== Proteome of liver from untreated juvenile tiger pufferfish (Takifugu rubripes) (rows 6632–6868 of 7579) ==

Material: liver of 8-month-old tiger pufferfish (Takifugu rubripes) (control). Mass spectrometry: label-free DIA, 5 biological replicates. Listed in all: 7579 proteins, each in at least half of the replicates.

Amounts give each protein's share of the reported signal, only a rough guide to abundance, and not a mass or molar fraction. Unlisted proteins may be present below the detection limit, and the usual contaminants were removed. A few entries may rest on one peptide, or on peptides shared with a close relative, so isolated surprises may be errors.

6632. GTPBP6 GTP binding protein 6 (putative): 2.9 ppm
6633. lgalsl Galectin: 2.9 ppm, seen in 3 of 5
6634. cdc23 Cell division cycle 23: 2.9 ppm, seen in 4 of 5
6635. LOC101067715 non-specific serine/threonine protein kinase: 2.9 ppm, seen in 3 of 5
6636. B7-H3 Ig-like domain-containing protein: 2.9 ppm
6637. ubr3 E3 ubiquitin-protein ligase: 2.9 ppm
6638. A0A674NH01 Serum/glucocorticoid regulated kinase family member 3: 2.9 ppm, seen in 4 of 5
6639. LOC101076431 E2 ubiquitin-conjugating enzyme: 2.9 ppm, seen in 4 of 5
6640. mta3 Metastasis associated 1 family member 3: 2.9 ppm
6641. RBPJ Recombination signal binding protein for immunoglobulin kappa J region: 2.9 ppm, seen in 4 of 5
6642. A0A3B5KS00 CCHC-type zinc finger nucleic acid binding protein: 2.9 ppm, seen in 4 of 5
6643. fbxo45 F-box/SPRY domain-containing protein 1: 2.9 ppm, seen in 4 of 5
6644. LOC101072900 Dehydrogenase/reductase SDR family member on chromosome X-like: 2.9 ppm
6645. A0A3B5K3Q1 FYN binding protein b: 2.9 ppm
6646. A0A674PGE8 Coiled-coil domain containing 90B: 2.9 ppm, seen in 3 of 5
6647. pik3ap1 Phosphoinositide-3-kinase adaptor protein 1: 2.9 ppm, seen in 4 of 5
6648. usp3 Ubiquitin carboxyl-terminal hydrolase: 2.9 ppm
6649. ddx59 RNA helicase: 2.9 ppm
6650. slc25a32 Solute carrier family 25 member 32: 2.9 ppm
6651. plxnc1 Plexin C1: 2.9 ppm, seen in 4 of 5
6652. NR2F2 COUP transcription factor 2: 2.9 ppm
6653. SH2B2 SH2B adaptor protein 2: 2.9 ppm
6654. A0A674P5A5 CRIB domain-containing protein: 2.9 ppm, seen in 4 of 5
6655. timm10 Mitochondrial import inner membrane translocase subunit: 2.9 ppm
6656. stard7 StAR related lipid transfer domain containing 7: 2.9 ppm, seen in 4 of 5
6657. LOC101068711 NF-kappa-B inhibitor alpha: 2.9 ppm
6658. A0A674P909 Sorting nexin 8a: 2.9 ppm, seen in 4 of 5
6659. A0A3B5K8W3 Potassium channel tetramerization domain containing 6b: 2.9 ppm
6660. A0A674N6M8 Calponin-homology (CH) domain-containing protein: 2.9 ppm, seen in 4 of 5
6661. sra1 Steroid receptor RNA activator 1: 2.9 ppm, seen in 4 of 5
6662. kiaa0513 KIAA0513 ortholog: 2.9 ppm, seen in 4 of 5
6663. cln6 CLN6 transmembrane ER protein: 2.9 ppm, seen in 4 of 5
6664. cyhr1 Cysteine and histidine rich 1: 2.9 ppm, seen in 4 of 5
6665. ints14 Integrator complex subunit 14: 2.9 ppm
6666. LOC101070979 RNA-binding protein 7-like: 2.9 ppm, seen in 4 of 5
6667. LOC115247558 dihydrofolate reductase: 2.9 ppm
6668. MED8 Mediator of RNA polymerase II transcription subunit 8: 2.9 ppm, seen in 4 of 5
6669. bbs7 Bardet-Biedl syndrome 7: 2.9 ppm, seen in 4 of 5
6670. MIDEAS ELM2 and SANT domain-containing protein 1-like: 2.9 ppm
6671. TOM1L2 TOM1-like protein 2: 2.9 ppm
6672. LOC101067057 Calcium-binding mitochondrial carrier protein SCaMC-2-A-like: 2.9 ppm, seen in 4 of 5
6673. FAM13A Family with sequence similarity 13 member A: 2.9 ppm
6674. wdfy2 WD repeat and FYVE domain containing 2: 2.9 ppm
6675. DENND4A C-myc promoter-binding protein-like: 2.8 ppm
6676. KLHL22 Kelch like family member 22: 2.8 ppm, seen in 4 of 5
6677. zgc:113278 Translocating chain-associated membrane protein: 2.8 ppm, seen in 3 of 5
6678. LOC101073906 Transmembrane protease serine 13-like: 2.8 ppm, seen in 4 of 5
6679. LOC101070123 Versican core protein: 2.8 ppm, seen in 3 of 5
6680. exoc6 Exocyst complex component: 2.8 ppm
6681. LOC101061451 Rho guanine nucleotide exchange factor 18-like: 2.8 ppm
6682. ZNF800 Zinc finger protein 800: 2.8 ppm
6683. A0A674N1L7 G protein-coupled receptor kinase interacting ArfGAP 2b: 2.8 ppm
6684. zfp36l1a mRNA decay activator protein ZFP36: 2.8 ppm
6685. H2S3D1 RRM domain-containing protein: 2.8 ppm
6686. LOC101065817 Nectin-3-like protein: 2.8 ppm, seen in 3 of 5
6687. dgat2 Acyltransferase: 2.8 ppm
6688. wac WW domain containing adaptor with coiled-coil: 2.8 ppm, seen in 4 of 5
6689. A0A674NJY3 Bromodomain containing 8: 2.8 ppm, seen in 4 of 5
6690. A0A3B5KFJ8 PDZ GRASP-type domain-containing protein: 2.8 ppm
6691. A0A674NIE3 Ras association domain family member 4a: 2.8 ppm, seen in 4 of 5
6692. LOC101065299 glycogenin glucosyltransferase: 2.8 ppm
6693. SMG9 Nonsense-mediated mRNA decay factor SMG9: 2.8 ppm
6694. DNPH1 2'-deoxynucleoside 5'-phosphate N-hydrolase 1: 2.8 ppm, seen in 3 of 5
6695. EDRF1 Erythroid differentiation regulatory factor 1: 2.8 ppm
6696. ZNHIT6 Zinc finger HIT-type containing 6: 2.8 ppm, seen in 4 of 5
6697. LOC105417327 Centromere protein F-like: 2.8 ppm
6698. lztfl1 Leucine zipper transcription factor-like protein 1: 2.8 ppm
6699. fam219b Family with sequence similarity 219 member B: 2.8 ppm
6700. sf3b5 Splicing factor 3B subunit 5: 2.8 ppm
6701. nfkbiab NF-kappa-B inhibitor alpha: 2.8 ppm
6702. SAMD4A Protein Smaug homolog 1: 2.8 ppm, seen in 4 of 5
6703. RIMBP2 RIMS binding protein 2: 2.8 ppm, seen in 4 of 5
6704. unk Unk zinc finger: 2.8 ppm
6705. micall1 MICAL like 1: 2.8 ppm
6706. LOC101073389 DnaJ homolog subfamily C member 18: 2.8 ppm
6707. AREL1 HECT-type E3 ubiquitin transferase: 2.8 ppm, seen in 4 of 5
6708. H2V9R4 Cell cycle progression 1: 2.8 ppm
6709. prkra Protein activator of interferon induced protein kinase EIF2AK2: 2.8 ppm, seen in 3 of 5
6710. hus1 Checkpoint protein: 2.8 ppm
6711. tyw5 tRNA-yW synthesizing protein 5: 2.8 ppm, seen in 3 of 5
6712. A0A674PEQ5 UPAR/Ly6 domain-containing protein: 2.8 ppm, seen in 3 of 5
6713. CAAP1 Caspase activity and apoptosis inhibitor 1: 2.8 ppm
6714. grnb Granulin b: 2.8 ppm, seen in 3 of 5
6715. LOC101071381 Breast cancer anti-estrogen resistance protein 3-like: 2.8 ppm
6716. ldlrap1b Low density lipoprotein receptor adaptor protein 1b: 2.8 ppm, seen in 3 of 5
6717. A0A674NR67 Ig-like domain-containing protein: 2.8 ppm, seen in 3 of 5
6718. LOC101078288 Zinc-binding domain-containing protein: 2.8 ppm
6719. csnk1g1 Casein kinase I isoform gamma-1: 2.8 ppm, seen in 3 of 5
6720. mib1 RING-type E3 ubiquitin transferase: 2.8 ppm
6721. lin54 Lin-54 DREAM MuvB core complex component: 2.8 ppm
6722. ATP11B Phospholipid-transporting ATPase: 2.7 ppm
6723. LOC105419980 UPAR/Ly6 domain-containing protein: 2.7 ppm, seen in 3 of 5
6724. tnip1 TNFAIP3 interacting protein 1: 2.7 ppm
6725. LOC101068619 Small integral membrane protein 13-like: 2.7 ppm, seen in 3 of 5
6726. rbm46 MAGUK p55 subfamily member 7: 2.7 ppm, seen in 4 of 5
6727. TMEM94 Transmembrane protein 94: 2.7 ppm, seen in 3 of 5
6728. hdac12 Histone deacetylase 12: 2.7 ppm
6729. A0A674N8F9 Palm2 and akap2 fusion: 2.7 ppm
6730. mfsd14a Major facilitator superfamily domain containing 14A: 2.7 ppm, seen in 3 of 5
6731. A0A674M9L9 DUF4371 domain-containing protein: 2.7 ppm, seen in 4 of 5
6732. LOC115247568 General transcription factor IIH subunit: 2.7 ppm, seen in 3 of 5
6733. LOC101077436 Cyclic AMP-dependent transcription factor ATF-7: 2.7 ppm, seen in 4 of 5
6734. LOC101076911 Semaphorin-4E-like: 2.7 ppm
6735. kti12 Protein KTI12 homolog: 2.7 ppm
6736. LOC101073575 Stress-activated protein kinase JNK: 2.7 ppm, seen in 4 of 5
6737. LOC101072059 Cryptochrome-1: 2.7 ppm
6738. DENND5A DENN domain containing 5A: 2.7 ppm
6739. LOC101070734 Diacylglycerol kinase: 2.7 ppm, seen in 4 of 5
6740. fbxw12 F-box and WD repeat domain containing 12: 2.7 ppm, seen in 3 of 5
6741. vps9d1 VPS9 domain containing 1: 2.7 ppm, seen in 4 of 5
6742. A0A674PRC4 COUP transcription factor 2: 2.7 ppm
6743. A0A674MDN1 Ig-like domain-containing protein: 2.7 ppm
6744. plxna3 Plexin A3: 2.7 ppm
6745. narf Nuclear prelamin A recognition factor: 2.7 ppm
6746. uxs1 UDP-glucuronic acid decarboxylase 1: 2.7 ppm, seen in 4 of 5
6747. ubac2 UBA domain containing 2: 2.7 ppm, seen in 3 of 5
6748. LOC101063077 Transcription factor E2F6-like: 2.7 ppm
6749. H2TQY7 Phosphofurin acidic cluster sorting protein 2: 2.7 ppm
6750. LOC101065691 Si:dkeyp-9d4.3: 2.7 ppm
6751. TIMM22 Mitochondrial import inner membrane translocase subunit TIM22: 2.7 ppm, seen in 3 of 5
6752. P3H1 procollagen-proline 3-dioxygenase: 2.7 ppm
6753. fastk Fas activated serine/threonine kinase: 2.7 ppm
6754. ing5 Inhibitor of growth family member 5: 2.7 ppm, seen in 4 of 5
6755. ARHGEF17 Rho guanine nucleotide exchange factor 17: 2.7 ppm, seen in 4 of 5
6756. LOC101065347 Cytosolic phospholipase A2 gamma-like: 2.7 ppm
6757. LOC101071146 Caltractin: 2.7 ppm, seen in 4 of 5
6758. gemin8 Gem nuclear organelle associated protein 8: 2.7 ppm
6759. SYNPO2 Synaptopodin 2: 2.7 ppm, seen in 4 of 5
6760. NADH4L NADH-ubiquinone oxidoreductase chain 4L: 2.7 ppm, seen in 4 of 5
6761. LOC101064170 Desmin b: 2.7 ppm
6762. A0A3B5KK46 Vesicle transport protein: 2.7 ppm
6763. plcd1 Phosphoinositide phospholipase C: 2.7 ppm
6764. otub2 ubiquitinyl hydrolase 1: 2.7 ppm, seen in 4 of 5
6765. ecd Ecdysoneless cell cycle regulator: 2.6 ppm
6766. cutc Copper homeostasis protein cutC homolog: 2.6 ppm
6767. A0A674ML15 RCC1 like: 2.6 ppm, seen in 4 of 5
6768. LOC105416886 Pyruvate dehydrogenase [acetyl-transferring]-phosphatase 1, mitochondrial-like: 2.6 ppm, seen in 4 of 5
6769. IGDCC4 Immunoglobulin superfamily DCC subclass member 4: 2.6 ppm
6770. rab3b Ras-related protein Rab-3: 2.6 ppm, seen in 4 of 5
6771. RAB27B Ras-related protein Rab-27B-like: 2.6 ppm
6772. LOC101064065 VPS37C subunit of ESCRT-I: 2.6 ppm, seen in 4 of 5
6773. LOC101062553 Cryptochrome-1-like: 2.6 ppm
6774. LOC101062321 Retinoic acid receptor responder protein 2: 2.6 ppm, seen in 4 of 5
6775. ogfod2 2-oxoglutarate and iron dependent oxygenase domain containing 2: 2.6 ppm
6776. LOC101080026 Ig-like domain-containing protein: 2.6 ppm
6777. FER Tyrosine-protein kinase: 2.6 ppm, seen in 3 of 5
6778. INPP5B phosphoinositide 5-phosphatase: 2.6 ppm
6779. RBL2 Retinoblastoma-like protein 2: 2.6 ppm
6780. stard3 StAR related lipid transfer domain containing 3: 2.6 ppm
6781. ell Elongation factor for RNA polymerase II: 2.6 ppm, seen in 4 of 5
6782. A0A674N0H4 Peptidylglycine alpha-amidating monooxygenase: 2.6 ppm
6783. TMEM131L Transmembrane 131 like: 2.6 ppm
6784. fam160a2 FHF complex subunit HOOK-interacting protein 1B: 2.6 ppm
6785. A0A674MJ15 NACHT domain-containing protein: 2.6 ppm, seen in 4 of 5
6786. NEURL4 Neuralized E3 ubiquitin protein ligase 4: 2.6 ppm
6787. A0A674MSA4 Tubulin tyrosine ligase-like family, member 12: 2.6 ppm
6788. pou2f1 POU domain protein: 2.6 ppm, seen in 4 of 5
6789. A0A674P3D1 Hypoxanthine phosphoribosyltransferase: 2.6 ppm, seen in 4 of 5
6790. hmgxb4a HMG box domain containing 4a: 2.6 ppm
6791. LOC101068354 Trinucleotide repeat-containing gene 6B protein-like: 2.6 ppm, seen in 4 of 5
6792. MARVELD2 MARVEL domain containing 2: 2.6 ppm
6793. cskmt Citrate synthase lysine methyltransferase: 2.6 ppm
6794. R3HDM2 R3H domain containing 2: 2.6 ppm, seen in 4 of 5
6795. CABIN1 Calcineurin binding protein 1: 2.6 ppm
6796. mtx3 Metaxin: 2.6 ppm, seen in 3 of 5
6797. LOC101071811 Spermatogenesis-associated protein 13-like: 2.6 ppm, seen in 4 of 5
6798. rnf114 E3 ubiquitin-protein ligase RNF114: 2.6 ppm
6799. rbm15b RNA binding motif protein 15B: 2.6 ppm
6800. LOC101079701 Muscleblind-like protein 1: 2.6 ppm, seen in 3 of 5
6801. LOC101068979 Zinc finger protein 687a: 2.6 ppm, seen in 4 of 5
6802. tbx2 T-box transcription factor 2: 2.6 ppm
6803. LAMA3 Laminin subunit alpha 3: 2.5 ppm, seen in 3 of 5
6804. A0A3B5KJ74 Ig-like domain-containing protein: 2.5 ppm, seen in 4 of 5
6805. GAL3ST1 Galactose-3-O-sulfotransferase 1b: 2.5 ppm, seen in 4 of 5
6806. LOC101064607 Coagulation factor VII: 2.5 ppm
6807. bloc1s2 Biogenesis of lysosomal organelles complex 1 subunit 2: 2.5 ppm
6808. H2S9L9 UV radiation resistance associated gene: 2.5 ppm
6809. VAV2 Vav guanine nucleotide exchange factor 2: 2.5 ppm
6810. plce1 Phosphoinositide phospholipase C: 2.5 ppm
6811. fnbp1l Formin binding protein 1 like: 2.5 ppm, seen in 3 of 5
6812. mul1 RING-type E3 ubiquitin transferase: 2.5 ppm, seen in 3 of 5
6813. DIP2A Disco interacting protein 2 homolog A: 2.5 ppm
6814. ANKIB1 RBR-type E3 ubiquitin transferase: 2.5 ppm
6815. A0A3B5JX99 [histone H3]-lysine(4) N-trimethyltransferase: 2.5 ppm, seen in 3 of 5
6816. VAV1 Vav guanine nucleotide exchange factor 1: 2.5 ppm, seen in 3 of 5
6817. yrdc Threonylcarbamoyl-AMP synthase: 2.5 ppm
6818. cldn15 Claudin: 2.5 ppm
6819. gatad2a GATA zinc finger domain containing 2A: 2.5 ppm
6820. A0A674MIY1 NACHT domain-containing protein: 2.5 ppm
6821. LOC101077828 Cytochrome c oxidase assembly factor 3: 2.5 ppm, seen in 3 of 5
6822. saysd1 SAYSVFN motif domain containing 1: 2.5 ppm, seen in 4 of 5
6823. LOC101062663 RNA binding protein fox-1 homolog 2-like: 2.5 ppm, seen in 4 of 5
6824. c22h7orf26 Chromosome 22 C7orf26 homolog: 2.5 ppm
6825. FAM171A1 Family with sequence similarity 171 member A1: 2.5 ppm, seen in 4 of 5
6826. CLEC16A C-type lectin domain containing 16A: 2.5 ppm
6827. A0A674MU05 NACHT domain-containing protein: 2.5 ppm
6828. ptcd2 Pentatricopeptide repeat-containing protein 2, mitochondrial: 2.5 ppm
6829. A0A674NFA6 GCF C-terminal domain-containing protein: 2.5 ppm, seen in 3 of 5
6830. pex26 Peroxisomal biogenesis factor 26: 2.5 ppm
6831. A0A674N3N5 Ribonuclease P protein subunit p29: 2.5 ppm, seen in 4 of 5
6832. ccnyl1 Cyclin Y-like 1: 2.5 ppm, seen in 4 of 5
6833. AIRIM Chromosome 12 C1orf109 homolog: 2.5 ppm, seen in 3 of 5
6834. LOC105416618 Uncharacterized LOC105416618: 2.5 ppm
6835. si:ch73-71d17.2 RPA-related protein RADX-like: 2.4 ppm
6836. A0A674MHF6 FAST kinase domains 1: 2.4 ppm, seen in 3 of 5
6837. wdr81 WD repeat domain 81: 2.4 ppm
6838. A0A674MCB2 Immunoglobulin heavy variable 6-1: 2.4 ppm, seen in 3 of 5
6839. HID1 Protein HID1-like: 2.4 ppm, seen in 4 of 5
6840. nck2 Cytoplasmic protein: 2.4 ppm, seen in 4 of 5
6841. Gnaz G protein alpha subunit: 2.4 ppm, seen in 4 of 5
6842. LOC101065096 Phospholipid phosphatase 5: 2.4 ppm, seen in 4 of 5
6843. PRKD2 Serine/threonine-protein kinase: 2.4 ppm
6844. GRK6 G protein-coupled receptor kinase: 2.4 ppm, seen in 3 of 5
6845. LOC101069675 Ribonucleoside-diphosphate reductase: 2.4 ppm, seen in 4 of 5
6846. pign GPI ethanolamine phosphate transferase 1: 2.4 ppm, seen in 3 of 5
6847. KATNA1 Katanin p60 ATPase-containing subunit A1: 2.4 ppm
6848. PLPP1 Phospholipid phosphatase 1: 2.4 ppm, seen in 3 of 5
6849. myo15b Myosin XVB: 2.4 ppm
6850. SRPX2 Sushi repeat-containing protein SRPX2: 2.4 ppm, seen in 4 of 5
6851. pik3cg phosphatidylinositol-4,5-bisphosphate 3-kinase: 2.4 ppm, seen in 4 of 5
6852. A0A674MXW5 Ankyrin repeat domain 52a: 2.4 ppm
6853. A0A674MTG3 Uncharacterized protein: 2.4 ppm, seen in 4 of 5
6854. mcm5 DNA replication licensing factor MCM5: 2.4 ppm, seen in 4 of 5
6855. A0A3B5JXE6 BTB domain-containing protein: 2.4 ppm, seen in 3 of 5
6856. LMOD1 Leiomodin 1: 2.4 ppm
6857. LOC101076837 non-specific serine/threonine protein kinase: 2.4 ppm
6858. LOC105417874 Rho GTPase-activating protein 39-like: 2.4 ppm, seen in 4 of 5
6859. LOC101068223 Cytochrome c oxidase assembly protein COX20, mitochondrial: 2.4 ppm
6860. ccndbp1 Cyclin D-type binding-protein 1: 2.4 ppm, seen in 3 of 5
6861. LOC101071842 Protein THEM6: 2.4 ppm, seen in 4 of 5
6862. gm2a GM2 ganglioside activator: 2.4 ppm, seen in 3 of 5
6863. Tax1bp1b Tax1 binding protein 1: 2.4 ppm, seen in 3 of 5
6864. yod1 Ubiquitin thioesterase OTU: 2.4 ppm
6865. emc3 ER membrane protein complex subunit 3: 2.4 ppm
6866. ntpcr Nucleoside-triphosphatase, cancer-related: 2.4 ppm
6867. mcm4 DNA replication licensing factor MCM4: 2.4 ppm, seen in 4 of 5
6868. RECK Reversion inducing cysteine rich protein with kazal motifs: 2.4 ppm, seen in 4 of 5